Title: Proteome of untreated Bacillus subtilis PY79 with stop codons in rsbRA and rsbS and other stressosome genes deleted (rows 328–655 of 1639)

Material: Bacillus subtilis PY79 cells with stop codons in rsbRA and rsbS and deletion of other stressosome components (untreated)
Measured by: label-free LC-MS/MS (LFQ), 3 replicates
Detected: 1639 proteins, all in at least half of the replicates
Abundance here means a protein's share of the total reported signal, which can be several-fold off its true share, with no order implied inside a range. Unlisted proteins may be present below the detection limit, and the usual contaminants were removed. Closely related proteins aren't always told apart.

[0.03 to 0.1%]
Acetyl-coenzyme A carboxylase carboxyl transferase subunit alpha (accA)
Alanine dehydrogenase (ald)
2-oxoisovalerate dehydrogenase subunit alpha (bfmBAA)
Bacilliredoxin BrxA (brxA)
Bacilliredoxin BrxB (brxB)
Catabolite control protein A (ccpA)
Transcriptional regulatory protein ComA (comA)
DEAD-box ATP-dependent RNA helicase CshB (cshB)
Aspartokinase 1 (dapG)
Probable GTP-binding protein EngB (engB)
Flagellar M-ring protein (fliF)
Flotillin-like protein FloA (floA)
Methionyl-tRNA formyltransferase (fmt)
Ferric uptake regulation protein (fur)
UDP-glucose 4-epimerase (galE)
Glutamate synthase [NADPH] large chain (gltA)
Glycine--tRNA ligase alpha subunit (glyQ)
Glycine--tRNA ligase beta subunit (glyS)
Guanylate kinase (gmk)
Glycerol-3-phosphate dehydrogenase [NAD(P)+] (gpsA)
Glutamate-1-semialdehyde 2,1-aminomutase 2 (gsaB)
Cryptic catabolic NAD-specific glutamate dehydrogenase GudB (gudB)
DNA gyrase subunit B (gyrB)
Glutamate-1-semialdehyde 2,1-aminomutase (hemL)
Histidine--tRNA ligase (hisS)
Protein hit (hit)
Aldo-keto reductase IolS (iolS)
4-hydroxy-3-methylbut-2-en-1-yl diphosphate synthase (flavodoxin) (ispG)
Vegetative catalase (katA)
S-ribosylhomocysteine lyase (luxS)
Membrane protein insertase MisCA (misCA)
PTS system mannitol-specific EIICB component (mtlA)
Transcription attenuation protein MtrB (mtrB)
UDP-N-acetylmuramoyl-tripeptide--D-alanyl-D-alanine ligase (murF)
DNA mismatch repair protein MutS (mutS)
Ribonucleoside-diphosphate reductase subunit beta (nrdF)
GTPase Obg (obg)
Glycine betaine transport ATP-binding protein OpuAA (opuAA)
Pantothenate synthetase (panC)
Phosphotransferase enzyme IIA component PtsA (ptsA)
Adenylosuccinate synthetase (purA)
Pyruvate carboxylase (pyc)
Regulatory protein RecX (recX)
GTP pyrophosphokinase (relA)
Transcriptional regulatory protein ResD (resD)
6,7-dimethyl-8-ribityllumazine synthase (ribH)
2-iminobutanoate/2-iminopropanoate deaminase (ridA)
Ribonuclease J2 (rnjB)
Repressor Rok (rok)
Anti-sigma-B factor antagonist (rsbV)
Succinate dehydrogenase flavoprotein subunit (sdhA)
Succinate dehydrogenase iron-sulfur subunit (sdhB)
Protein translocase subunit SecDF (secDF)
Succinate--CoA ligase [ADP-forming] subunit beta (sucC)
Succinate--CoA ligase [ADP-forming] subunit alpha (sucD)
Zinc-dependent sulfurtransferase SufU (sufU)
tRNA threonylcarbamoyladenosine dehydratase (tcdA)
L-cystine-binding protein TcyA (tcyA)
tRNA uridine(34) hydroxylase (trhO)
tRNA (guanine-N(7)-)-methyltransferase (trmB)
Tryptophan--tRNA ligase (trpS)
Thioredoxin reductase (trxB)
Immunity protein WapI (wapI)
Probable cell division protein WhiA (whiA)
Uncharacterized protein YaaN (yaaN)
Uncharacterized protein YccF (yccF)
Uncharacterized protein YceE (yceE)
Putative NAD(P)H nitroreductase YfkO (yfkO)
Putative ABC transporter substrate-binding lipoprotein YhfQ (yhfQ)
UPF0738 protein YjbL (yjbL)
Uncharacterized oxidoreductase YkwC (ykwC)
UPF0291 protein YnzC (ynzC)
Uncharacterized protein YqhL (yqhL)
Leucine dehydrogenase (yqiT)
Uncharacterized protein YqzC (yqzC)
Putative sulfurtransferase YtwF (ytwF)
Uncharacterized protein YurT (yurT)
Uncharacterized protein YusI (yusI)
Uncharacterized protein YvfG (yvfG)
Uncharacterized protein YvlB (yvlB)

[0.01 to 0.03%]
Amino-acid carrier protein AlsT (alsT)
Aminopeptidase AmpS (ampS)
Chorismate synthase (aroC)
ATP synthase subunit a (atpB)
FMN-dependent NADH:quinone oxidoreductase 1 (azoR1)
Disulfide bond formation protein D (bdbD)
(R,R)-butanediol dehydrogenase (bdhA)
Bacilliredoxin reductase Bdr (bdr)
2-oxoisovalerate dehydrogenase subunit beta (bfmBAB)
Lipoamide acyltransferase component of branched-chain alpha-keto acid dehydrogenase complex (bfmBB)
Dihydrolipoyl dehydrogenase (bfmBC)
Aryl-phospho-beta-D-glucosidase BglA (bglA)
Coproheme decarboxylase (chdC)
Chemotaxis protein CheY (cheY)
Putative competence-damage inducible protein (cinA)
Aconitate hydratase A (citB)
ATP-dependent protease ATPase subunit ClpY (clpY)
Coproporphyrin III ferrochelatase (cpfC)
Cold shock protein CspD (cspD)
Putative tRNA (cytidine(34)-2'-O)-methyltransferase (cspR)
General stress protein Ctc (ctc)
Peptidoglycan DL-endopeptidase CwlO (cwlO)
HTH-type transcriptional regulator CymR (cymR)
Cysteine synthase (cysK)
4-hydroxy-tetrahydrodipicolinate reductase (dapB)
Diaminopimelate epimerase (dapF)
Probable N-acetyl-LL-diaminopimelate aminotransferase (dapX)
Cyclic di-AMP receptor A (darA)
Peptide deformylase 1 (defA)
Peptide deformylase 2 (defB)
Protein DltD (dltD)
General stress protein 20U (dps)
1-deoxy-D-xylulose 5-phosphate reductoisomerase (dxr)
Iron uptake system component EfeM (efeM)
GTPase Era (era)
Carboxylesterase (est)
Signal recognition particle protein (ffh)
Iron(3+)-hydroxamate-binding protein FhuD (fhuD)
Flagellar basal-body rod protein FlgG (flgG)
Dihydroneopterin aldolase (folB)
PTS system fructose-specific EIIABC component (fruA)
Cell division ATP-binding protein FtsE (ftsE)
Cell division protein FtsX (ftsX)
Signal recognition particle receptor FtsY (ftsY)
Glycerol-3-phosphate transporter (glpT)
Proton/sodium-glutamate symport protein (gltT)
DNA gyrase subunit A (gyrA)
Porphobilinogen deaminase (hemC)
Homoserine dehydrogenase (hom)
HPr kinase/phosphorylase (hprK)
33 kDa chaperonin (hslO)
Chaperone protein HtpG (htpG)
Protease HtpX homolog (htpX)
Branched-chain-amino-acid aminotransferase 2 (ilvK)
scyllo-inositol 2-dehydrogenase (NADP(+)) IolU (iolU)
4-diphosphocytidyl-2-C-methyl-D-erythritol kinase (ispE)
2-C-methyl-D-erythritol 2,4-cyclodiphosphate synthase (ispF)
Elongation factor 4 (lepA)
LexA repressor (lexA)
DNA ligase (ligA)
Octanoyl-[GcvH]:protein N-octanoyltransferase (lipL)
Lon protease 1 (lon1)
Lipoate-protein ligase LplJ (lplJ)
Lactate utilization protein A (lutA)
Lactate utilization protein B (lutB)
Lactate utilization protein C (lutC)
Diaminopimelate decarboxylase (lysA)
Probable maltose O-acetyltransferase (maa)
Methionine aminopeptidase 1 (map)
Methionine aminopeptidase 2 (mapB)
Methionine import ATP-binding protein MetN (metN)
Septum site-determining protein MinD (minD)
Malate-2H(+)/Na(+)-lactate antiporter (mleN)
tRNA-specific 2-thiouridylase MnmA (mnmA)
tRNA modification GTPase MnmE (mnmE)
tRNA uridine 5-carboxymethylaminomethyl modification enzyme MnmG (mnmG)
Manganese-binding lipoprotein MntA (mntA)
Manganese transport system ATP-binding protein MntB (mntB)
HTH-type transcriptional regulator MntR (mntR)
Cell shape-determining protein MreC (mreC)
Threonylcarbamoyladenosine tRNA methylthiotransferase MtaB (mtaB)
UDP-N-acetylglucosamine--N-acetylmuramyl-(pentapeptide) pyrophosphoryl-undecaprenol N-acetylglucosamine transferase (murG)
Nucleoside diphosphate kinase (ndk)
Probable endonuclease 4 (nfo)
FMN reductase (NADPH) (nfrA1)
Bifunctional oligoribonuclease and PAP phosphatase NrnA (nrnA)
Transcription antitermination protein NusB (nusB)
Aspartate 1-decarboxylase (panD)
DNA topoisomerase 4 subunit A (parC)
DNA topoisomerase 4 subunit B (parE)
Penicillin-binding protein 3 (pbpC)
ATP-dependent DNA helicase PcrA (pcrA)
Peptidoglycan-N-acetylmuramic acid deacetylase PdaC (pdaC)
Pyruvate dehydrogenase inhibitor (pdhI)
Pyridoxal 5'-phosphate synthase subunit PdxT (pdxT)
Oligopeptidase PepF (pepF)
Peptidase T (pepT)
Peroxide operon regulator (perR)
Uncharacterized phosphatase PhoE (phoE)
Polyketide synthase PksR (pksR)
Nicotinate phosphoribosyltransferase (pncB)
Penicillin-binding protein 1A/1B (ponA)
Gamma-glutamyl phosphate reductase (proA)
Phosphatidylserine decarboxylase proenzyme (psd)
Peptidyl-tRNA hydrolase (pth)
Adenylosuccinate lyase (purB)
Phosphoribosylaminoimidazole-succinocarboxamide synthase (purC)
Formyltetrahydrofolate deformylase (purU)
Bifunctional protein PyrR (pyrR)
S-adenosylmethionine:tRNA ribosyltransferase-isomerase (queA)
7-cyano-7-deazaguanine synthase (queC)
6-carboxy-5,6,7,8-tetrahydropterin synthase (queD)
NADPH-dependent 7-cyano-7-deazaguanine reductase (queF)
Glutamate racemase 1 (racE)
DNA repair protein RadA (radA)
Ribose import permease protein RbsC (rbsC)
ATP-dependent RecD2 DNA helicase (recD2)
ATP-dependent DNA helicase RecG (recG)
Sensor histidine kinase ResE (resE)
Redox-sensing transcriptional repressor Rex (rex)
Ribosome maturation factor RimM (rimM)
Probable ribosome maturation protein RlbA (rlbA)
Probable dual-specificity RNA methyltransferase RlmN (rlmN)
Ribonuclease Y (rny)
1-pyrroline-5-carboxylate dehydrogenase (rocA)
Ornithine aminotransferase (rocD)
Arginase (rocF)
Ribulose-phosphate 3-epimerase (rpe)
RQC P-site tRNA stabilizing factor (rqcP)
Serine-protein kinase RsbW (rsbW)
Ribosomal RNA small subunit methyltransferase G (rsmG)
Ribosomal RNA small subunit methyltransferase H (rsmH)
Holliday junction branch migration complex subunit RuvB (ruvB)
Probable L-serine dehydratase, alpha chain (sdaAA)
Protein translocase subunit SecY (secY)
Cell division protein SepF (sepF)
D-3-phosphoglycerate dehydrogenase (serA)
Arginine decarboxylase (speA)
Putative septation protein SpoVG (spoVG)
Surfactin synthase subunit 3 (srfAC)
Surfactin synthase thioesterase subunit (srfAD)
Uncharacterized protein SufA (sufA)
Dihydropteroate synthase (sul)
Swarming motility protein SwrC (swrC)
Poly(glycerol-phosphate) alpha-glucosyltransferase (tagE)
Teichoic acid poly(glycerol phosphate) polymerase (tagF)
Polyisoprenyl-teichoic acid--peptidoglycan teichoic acid transferase TagT (tagT)
Polyisoprenyl-teichoic acid--peptidoglycan teichoic acid transferase TagV (tagV)
Queuine tRNA-ribosyltransferase (tgt)
Thymidylate synthase 1 (thyA1)
tRNA hydroxylation protein P1 (trhP1)
tRNA hydroxylation protein P2 (trhP2)
Uridine kinase (udk)
Cell wall-associated protease (wprA)
Uncharacterized protein YabR (yabR)
Endoribonuclease YbeY (ybeY)
Uncharacterized protein YbxB (ybxB)
Uncharacterized protein YceH (yceH)
Probable ABC transporter extracellular-binding protein YckB (yckB)
Putative monooxygenase YcnE (ycnE)
5-amino-6-(5-phospho-D-ribitylamino)uracil phosphatase YcsE (ycsE)
Putative NAD(P)H nitroreductase YdgI (ydgI)
Uncharacterized UDP-glucosyltransferase YdhE (ydhE)
Type II methyltransferase M1.BsuMI (ydiO)
Type II methyltransferase M2.BsuMI (ydiP)
Phage shock protein A homolog (ydjF)
Uncharacterized protein YebC (yebC)
Uncharacterized lipoprotein YerH (yerH)
Uncharacterized protein YetH (yetH)
Uncharacterized RNA methyltransferase YfjO (yfjO)
Trifunctional nucleotide phosphoesterase protein YfkN (yfkN)
Uncharacterized protein YfmG (yfmG)
Probable ATP-dependent RNA helicase YfmL (yfmL)
Uncharacterized ABC transporter ATP-binding protein YfmM (yfmM)
Peroxiredoxin Bcp (ygaF)
3'-5' exoribonuclease YhaM (yhaM)
Uncharacterized ABC transporter ATP-binding protein YhaQ (yhaQ)
UPF0053 protein YhdP (yhdP)
Uncharacterized sugar epimerase YhfK (yhfK)
Nucleotide-binding protein BSU11020 (yitK)
Uncharacterized protein YitL (yitL)
Putative phosphoesterase YjcG (yjcG)
Uncharacterized acyl-CoA thioester hydrolase YkhA (ykhA)
Membrane protein YknW (yknW)
Putative phosphatase YkrA (ykrA)
UPF0637 protein YktB (yktB)
N-acetyldiaminopimelate deacetylase (ykuR)
Putative dipeptidase YkvY (ykvY)
Uncharacterized protein YloU (yloU)
Protein YloV (yloV)
Uncharacterized protein YlxR (ylxR)
Uncharacterized RNA pseudouridine synthase YlyB (ylyB)
2',3'-cyclic-nucleotide 2'-phosphodiesterase (ymdB)
Uncharacterized zinc protease YmxG (ymxG)
Deoxyuridine 5'-triphosphate nucleotidohydrolase YncF (yncF/yosS)
Uncharacterized protein YndB (yndB)
Putative carboxypeptidase YodJ (yodJ)
Uncharacterized protein YojF (yojF)
Uncharacterized protein YojN (yojN)
5'-3' exonuclease (ypcP)
Uncharacterized protein YpgR (ypgR)
Uncharacterized protein YpmA (ypmA)
Putative RNA methyltransferase YpsC (ypsC)
Uncharacterized protein YpuA (ypuA)
Uncharacterized protein YqaP (yqaP)
Probable phosphatase YqeG (yqeG)
Uncharacterized protein YqeH (yqeH)
Probable metallo-hydrolase YqgX (yqgX)
Probable NADH-dependent flavin oxidoreductase YqiG (yqiG)
Uncharacterized protein YqzD (yqzD)
Putative cysteine protease YraA (yraA)
Uncharacterized protein YrhD (yrhD)
Putative formate dehydrogenase YrhE (yrhE)
Uncharacterized protein YrhO (yrhO)
Putative pre-16S rRNA nuclease (yrrK)
Putative aminopeptidase YsdC (ysdC)
Uncharacterized protein YslB (yslB)
dITP/XTP pyrophosphatase (ysnA)
Uncharacterized acyl--CoA ligase YtcI (ytcI)
UPF0173 metal-dependent hydrolase YtkL (ytkL)
Probable cysteine synthase (ytkP)
Uncharacterized protein YtxH (ytxH)
Uncharacterized protein YuaE (yuaE)
Uncharacterized membrane protein YubF (yubF)
Uncharacterized protein YueH (yueH)
Uncharacterized HTH-type transcriptional regulator YugG (yugG)
Probable NADH-dependent butanol dehydrogenase 1 (yugJ)
Probable NADH-dependent butanol dehydrogenase 2 (yugK)
Uncharacterized protein YurQ (yurQ)
Uncharacterized protein YusU (yusU)
Probable siderophore transport system ATP-binding protein YusV (yusV)
5'-nucleotidase YutF (yutF)
Probable 2-ketogluconate reductase (yvcT)
LOG family protein YvdD (yvdD)
Corrinoid adenosyltransferase (yvqK)
Uncharacterized ABC transporter substrate-binding lipoprotein YvrC (yvrC)
Uncharacterized oxidoreductase YvrD (yvrD)
Uncharacterized protein YwhD (ywhD)
Putative sugar phosphate isomerase YwlF (ywlF)
Uncharacterized protein YwnC (ywnC)
General stress protein 14 (ywrO)
Cell wall-binding protein YwsB (ywsB)
UPF0741 protein YwzC (ywzC)
Uncharacterized protein YxaI (yxaI)
Iron(3+)-hydroxamate-binding protein YxeB (yxeB)
Putative phosphatase YxeH (yxeH)
Uncharacterized ABC transporter ATP-binding protein YybJ (yybJ)
Uncharacterized protein YydD (yydD)